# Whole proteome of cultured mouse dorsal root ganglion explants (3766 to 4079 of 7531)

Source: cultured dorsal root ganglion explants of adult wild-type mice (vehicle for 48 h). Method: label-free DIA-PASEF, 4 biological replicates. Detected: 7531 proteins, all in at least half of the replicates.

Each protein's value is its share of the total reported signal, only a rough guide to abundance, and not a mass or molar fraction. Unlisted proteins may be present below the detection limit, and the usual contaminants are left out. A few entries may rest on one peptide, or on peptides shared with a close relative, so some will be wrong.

Gna12: 34 ppm; Cmip: 34 ppm; Acsl5: 34 ppm; Tmem45b: 34 ppm; Grk2: 34 ppm; Ppp6r1: 34 ppm; Gcc1: 34 ppm; Smap2: 34 ppm; Ranbp9: 34 ppm; Gga3: 34 ppm; Dpp9: 34 ppm; Bpgm: 34 ppm; Spag7: 34 ppm; Mcat: 34 ppm; MINDY3: 34 ppm; Ccdc127: 34 ppm.
Ces2c: 34 ppm; Cdc23: 34 ppm; Myo1a: 34 ppm; Rapgef4: 34 ppm; Mipep: 34 ppm; Nat10: 34 ppm; Aarsd1: 34 ppm; Stard3nl: 34 ppm; Mpp2: 34 ppm; Dpep1: 33 ppm; Crabp2: 33 ppm; Ccdc90b: 33 ppm; Sema7a: 33 ppm; Pdzd8: 33 ppm; Bscl2: 33 ppm; Tamm41: 33 ppm.
Clcn6: 33 ppm; Gimap4: 33 ppm; Ptgr1: 33 ppm; Akt1: 33 ppm; Pmvk: 33 ppm; Nup210: 33 ppm; Tbc1d22a: 33 ppm; Ago1: 33 ppm; Ext2: 33 ppm; Adprs: 33 ppm; Hcn1: 33 ppm; Chga: 33 ppm; Babam1: 33 ppm; Trafd1: 33 ppm; Nemf: 33 ppm; Eml4: 33 ppm.
Psmb10: 33 ppm; Dip2a: 33 ppm; Ccs: 33 ppm; Pfdn5: 33 ppm; Chkb: 33 ppm; Arhgef40: 33 ppm; Serpinb8: 33 ppm; Rbm25: 33 ppm; Ankrd52: 33 ppm; Arhgap35: 33 ppm; Larp7: 33 ppm; Tubg1: 33 ppm; Nxf1: 33 ppm; Mrpl50: 33 ppm; Nop2: 33 ppm; Slc7a2: 33 ppm.
Rap1gap: 33 ppm; Ptges: 33 ppm; Mapk12: 33 ppm; Slc25a46: 33 ppm; Ptk7: 33 ppm; Lamc3: 33 ppm; Slc29a1: 33 ppm; Ntrk3: 33 ppm; Ubl3: 33 ppm; Vps11: 33 ppm; Ralgapa1: 33 ppm; Exoc8: 33 ppm; Ckm: 33 ppm; Epn1: 33 ppm; Tanc2: 33 ppm; Celf6: 33 ppm.
Gusb: 33 ppm; Bcas3: 33 ppm; Rgs4: 33 ppm; Tp53bp1: 33 ppm; Colgalt2: 33 ppm; Tnik: 33 ppm; Pex11a: 33 ppm; Neurl4: 33 ppm; Pofut2: 32 ppm; Stx18: 32 ppm; Tmtc4: 32 ppm; Fam50a: 32 ppm; Fip1l1: 32 ppm; Cstf3: 32 ppm; Soga1: 32 ppm; Bcs1l: 32 ppm.
Rbbp7: 32 ppm; Mgat2: 32 ppm; Pdpn: 32 ppm; Mtmr6: 32 ppm; Gfm2: 32 ppm; Arpc5l: 32 ppm; Fyttd1: 32 ppm; Plekha6: 32 ppm; Rab9b: 32 ppm; Snrpe: 32 ppm; Cep170b: 32 ppm; Cmbl: 32 ppm; Pds5b: 32 ppm; Pik3r4: 32 ppm; Wdr91: 32 ppm; Fam120c: 32 ppm.
Srd5a3: 32 ppm; Rbfox3: 32 ppm; Ppp1r37: 32 ppm; Rraga: 32 ppm; Msra: 32 ppm; Spg7: 32 ppm; Twf2: 32 ppm; Abhd11: 32 ppm; Fhit: 32 ppm; Nxn: 32 ppm; Usp8: 32 ppm; Ube2e1: 32 ppm; Eif2ak2: 32 ppm; Sema6d: 32 ppm; Syngr2: 32 ppm; Spata46: 32 ppm.
Ccdc50: 32 ppm; Emilin3: 32 ppm; Abca6: 32 ppm; Mlycd: 32 ppm; Map4k4: 32 ppm; Mfsd6: 32 ppm; Creld2: 32 ppm; Ap4m1: 32 ppm; Jun: 32 ppm; Isoc2a: 32 ppm; Apc2: 32 ppm; Chmp7: 32 ppm; Pon3: 32 ppm; Tbc1d10a: 32 ppm; Xpot: 32 ppm; Tmem115: 32 ppm, found in 3 of 4.
Thnsl1: 32 ppm; Sdc4: 32 ppm; Chka: 32 ppm; Tmed11: 32 ppm, found in 2 of 4; Cep97: 32 ppm; Ppt2: 32 ppm; Cmc2: 32 ppm; Ids: 31 ppm; Coq5: 31 ppm; Gtpbp1: 31 ppm; Tdrd3: 31 ppm; Nek9: 31 ppm; Uckl1: 31 ppm; Mrpl17: 31 ppm; Cdc42bpb: 31 ppm; Ca5b: 31 ppm.
Cdk9: 31 ppm; Cuedc2: 31 ppm; Mocs3: 31 ppm; Mterf2: 31 ppm; Il4i1: 31 ppm, found in 3 of 4; Cyp27a1: 31 ppm; Prmt2: 31 ppm; Sidt2: 31 ppm; Poglut3: 31 ppm; Ptpre: 31 ppm; Hspbp1: 31 ppm; Tesc: 31 ppm; Gpx3: 31 ppm; Use1: 31 ppm; Ubac2: 31 ppm; Fxyd7: 31 ppm.
Washc1: 31 ppm; Rbm15: 31 ppm; Otud7b: 31 ppm; Fbxo7: 31 ppm; Ptpn9: 31 ppm; Rab33a: 31 ppm; Acy3: 31 ppm; Rars2: 31 ppm; Fxn: 31 ppm; Fam210b: 31 ppm; Adgre5: 31 ppm; Pctp: 31 ppm, found in 3 of 4; Fcho2: 31 ppm; Serpine1: 31 ppm; Fkbp1b: 31 ppm; Trappc11: 31 ppm.
Hip1: 31 ppm; Acot8: 31 ppm; Ptpn12: 31 ppm; Necap2: 31 ppm; Cacnb4: 31 ppm; Gosr1: 31 ppm; Mrps33: 31 ppm, found in 3 of 4; Steap4: 31 ppm; Tomm20: 31 ppm; Mrps9: 31 ppm; Sirpa: 31 ppm; Acss1: 31 ppm; Pigu: 31 ppm; Dnajb6: 31 ppm; Lonp2: 31 ppm; Abcc5: 31 ppm.
Pttg1ip: 31 ppm; Adck1: 31 ppm; Lbh: 31 ppm; Glyr1: 31 ppm; Kcnab1: 31 ppm; Usp4: 31 ppm; Tlcd4: 31 ppm; Golga4: 31 ppm; Ccdc9: 31 ppm; Hectd3: 31 ppm; Usp19: 31 ppm; Prkab2: 31 ppm; Mapre1: 30 ppm; Gnb5: 30 ppm; Fads6: 30 ppm; Napsa: 30 ppm.
Ldhd: 30 ppm; Rbm4: 30 ppm; Nup35: 30 ppm; Scyl2: 30 ppm; Ca3: 30 ppm; Snap29: 30 ppm; Pggt1b: 30 ppm; Actl6a: 30 ppm; Peak1: 30 ppm; Cdr2l: 30 ppm; Dtymk: 30 ppm; Khdrbs3: 30 ppm; Acot1: 30 ppm; Tor1b: 30 ppm; Yipf3: 30 ppm; Vps35l: 30 ppm.
Pisd: 30 ppm; Hgsnat: 30 ppm; Pfkfb4: 30 ppm; Gldn: 30 ppm; Spata13: 30 ppm; Dpp8: 30 ppm; Tax1bp1: 30 ppm; Riok3: 30 ppm; Eno3: 30 ppm; Egln1: 30 ppm; Ngly1: 30 ppm; Etnk1: 30 ppm; Pnpla6: 30 ppm; Slc38a2: 30 ppm; Pomgnt1: 30 ppm; Timm10: 30 ppm.
Rpa2: 30 ppm; Git2: 30 ppm; Snx18: 30 ppm; Ace2: 30 ppm; Pag1: 30 ppm; P4htm: 30 ppm; Rusf1: 30 ppm; Supv3l1: 30 ppm; Rabep2: 30 ppm; Rab9a: 30 ppm; Ntrk1: 30 ppm; Hdac2: 30 ppm; Mrpl42: 30 ppm; Cpne4: 30 ppm; Ctnnd2: 30 ppm; Ak5: 30 ppm.
Nipbl: 30 ppm; Cul4a: 30 ppm; Ttc5: 30 ppm; Pros1: 30 ppm; Pacsin3: 30 ppm; Abca2: 30 ppm; Marchf6: 30 ppm; Znf326: 30 ppm; Gmppa: 30 ppm; Tmlhe: 30 ppm; Trpv1: 30 ppm; Gtf2f2: 30 ppm; Nmral1: 30 ppm; Pacs2: 30 ppm; Gsdmd: 30 ppm; Top3b: 30 ppm.
Abtb2: 29 ppm; Ppp3cb: 29 ppm; Armh3: 29 ppm; Usp13: 29 ppm; Ltbp4: 29 ppm; Sh3bgrl2: 29 ppm; Kct2: 29 ppm; Abcc1: 29 ppm; Sec24a: 29 ppm; Sco2: 29 ppm; Cdc73: 29 ppm; Hccs: 29 ppm; Plekha7: 29 ppm; Ugcg: 29 ppm; Itch: 29 ppm; Vezt: 29 ppm.
Cyp2d11: 29 ppm; Ip6k1: 29 ppm; Nelfb: 29 ppm; Trip12: 29 ppm; Gramd1b: 29 ppm; Rp2: 29 ppm; Armc8: 29 ppm; Pin4: 29 ppm; Smarcb1: 29 ppm; Vps39: 29 ppm.